# dnpep – Aspartyl aminopeptidase, Danio rerio

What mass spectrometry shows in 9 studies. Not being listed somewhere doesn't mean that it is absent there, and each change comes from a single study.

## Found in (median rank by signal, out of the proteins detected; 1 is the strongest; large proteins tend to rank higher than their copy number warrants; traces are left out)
• PAC2 cells  rank 540 of 6400 (1 study)
• gastrointestinal tract  rank 470 of 1700 (1 study)
• liver  rank 920 of 5200 (1 study)
• embryo  rank 850 of 3800 (1 study)
• sperm  rank 1100 of 4700 (1 study)
• atrium  rank 1300 of 5300 (1 study)
• ventricle  rank 1400 of 5000 (1 study)
• larval trunk  rank 1600 of 5700 (1 study)
• eye  rank 1300 of 2700 (1 study)

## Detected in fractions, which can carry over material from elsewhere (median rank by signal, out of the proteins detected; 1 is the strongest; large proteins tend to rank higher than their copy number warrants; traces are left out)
• lens, cortex  rank 460 of 1600 (1 study)
• lens, nucleus  rank 450 of 1500 (1 study)